== Thioredoxin 1 (trxA) in Escherichia coli ==

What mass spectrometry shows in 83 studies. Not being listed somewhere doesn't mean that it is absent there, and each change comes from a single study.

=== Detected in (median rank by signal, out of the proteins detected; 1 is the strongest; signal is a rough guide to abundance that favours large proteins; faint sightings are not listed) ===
* biofilm	rank 130 of 2100 (2 studies, 100 to 160)
* cultured cells (Escherichia coli with Escherichia phage hildybeyeler)	rank 190 of 2400 (1 study)
* cultured cells	rank 170 of 1600 (69 studies, middle half 120 to 290)
* cultured cells (Escherichia coli with Escherichia virus T7)	rank 270 of 2700 (1 study)
* cultured cells (Escherichia coli with Eggerthella lenta)	rank 240 of 1300 (1 study)
* adhered cells	rank 250 of 1000 (1 study)
* cultured cells (Escherichia coli with Piromyces finnis)	rank 320 of 1600 (1 study)
* SNU-C5 cells (Homo sapiens with Escherichia coli)	rank 5200 of 9100 (1 study)

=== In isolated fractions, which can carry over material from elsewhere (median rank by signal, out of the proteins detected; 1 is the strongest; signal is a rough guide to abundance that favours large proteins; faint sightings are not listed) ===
* cultured cells, soluble fraction	rank 120 of 2100 (1 study)
* cultured cells, extracellular vesicles	rank 80 of 660 (2 studies, 7 to 150)
* cultured cells, Tris-soluble fraction	rank 130 of 830 (1 study)
* cultured cells, membrane vesicles, gradient fraction 10	rank 170 of 1100 (1 study)
* culture medium (Escherichia phage lambda with Escherichia coli)	rank 200 of 1500 (1 study)
* cultured cells, membrane vesicles, gradient fraction 11	rank 230 of 1900 (1 study)
* cultured cells, insoluble fraction	rank 250 of 2000 (2 studies, 99 to 400)
* cultured cells, 50S ribosomal subunits	rank 160 of 560 (1 study)
* cultured cells, 20S particles	rank 280 of 1100 (1 study)
* cultured cells, 30S ribosomal particles	rank 280 of 1000 (1 study)

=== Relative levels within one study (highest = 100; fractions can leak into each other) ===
* fractions of cultured cells: membrane vesicles, gradient fraction 11 100, membrane vesicles, gradient fraction 10 92, membrane vesicles 39, membranes 25, down to membrane vesicles, gradient fraction 3 1
* fractions of cultured cells: Tris-soluble fraction 100, Tris/Triton X-100-soluble fraction 12

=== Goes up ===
* Escherichia coli K-12 cells adhered for 3 h to hyaluronic acid hydrogels | soft HA gel (44 Pa) vs stiffer HA gel (2 kPa) | 1.6× (n=3)
* Escherichia coli K-12 DH5α cells grown in M9LB medium | exponential phase vs lag phase | 1.5× (n=3)
* OOPS interphase (protein-RNA adducts) from UV-cross-linked Escherichia coli K-12 DH5α cells grown in M9LB medium | exponential phase vs lag phase | 1.5× (n=3)
* Escherichia coli K-12 MG1655 cells grown in Gutnick minimal medium and nitrogen-starved for 24 h | sdsR deletion vs wild type | 1.4× (n=3)
* Escherichia coli K-12 MG1655 cultures | 5x rnpA49 amplification vs rnpA49 parent, both at 30 C | 1.5× (n=2)
* Escherichia coli K-12 MG1655 cultures | 5x rnpA49 amplification vs rnpA49 parent, both at 40 C | 1.4× (n=2)
* human SNU-C5 colorectal cancer cells | EPEC-0 infection (2 h) vs uninfected | 13× (n=2)
* human SNU-C5 colorectal cancer cells | EPEC-1 infection (2 h) vs uninfected | 62× (n=2)
* human SNU-C5 colorectal cancer cells | EPEC-2 infection (2 h) vs uninfected | 54× (n=2)
* human SNU-C5 colorectal cancer cells | EPEC-1 TirAA infection (2 h) vs uninfected | 77× (n=2)

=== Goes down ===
* Escherichia coli W3110 Δrha cells carrying a rhamnose-inducible expression vector, grown in LB | periplasmic hGH production (DsbA signal peptide) vs empty vector | quantified only in empty vector (n=3)
* Escherichia coli W3110 Δrha cells carrying a rhamnose-inducible expression vector, grown in LB | periplasmic hGH production (Hbp signal peptide) vs empty vector | 4.5× (n=3)
* Escherichia coli W3110 Δrha cells carrying a rhamnose-inducible expression vector, grown in LB | periplasmic hGH production (OmpA signal peptide) vs empty vector | 10× (n=3)
* Escherichia coli W3110 Δrha cells carrying a rhamnose-inducible expression vector, grown in LB | periplasmic hGH production (PhoA signal peptide) vs empty vector | quantified only in empty vector (n=3)
* OOPS interphase (protein-RNA adducts) from UV-cross-linked Escherichia coli cells | RNase digestion vs no RNase | 1.9× (n=4)
* engineered formatotrophic Escherichia coli K4 strains carrying the mevalonate pathway plasmid | evolved K4Me2 vs K4e parental strain, during mevalonate production | 1.7× (n=4)
* engineered fermentation-deficient Escherichia coli CM15 strain expressing the rBOX fatty-alcohol pathway, grown on glucose in M9 medium | evolved clones after 18 rounds of adaptive evolution vs starting unevolved strain | 2.1× (n=3)

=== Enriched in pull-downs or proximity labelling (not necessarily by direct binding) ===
* probe-labelled Escherichia coli K-12 cells, avidin pull-down | probe A-PM-P2 10 µM vs DMSO | 5× (n=4)
* probe-labelled Escherichia coli K-12 cells, avidin pull-down | probe A-PM-P2 50 µM vs DMSO | 16× (n=4)
* pull-downs from Escherichia coli MG1655 lysate with immobilized DXPS-ABP 1 adducts | DXPS-ABP 1 adduct pull-down vs biotin control | 4.1× (n=3, technical repeats)

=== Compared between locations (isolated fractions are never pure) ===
* Escherichia coli K-12 MG1655 cells grown in LB to early stationary phase | Tris/Triton X-100-soluble fraction vs Tris-soluble fraction | 5.3× lower (n=3)
* Escherichia coli cultured cells | outer membrane vesicles vs parent whole bacteria | 4.6× higher (n=3)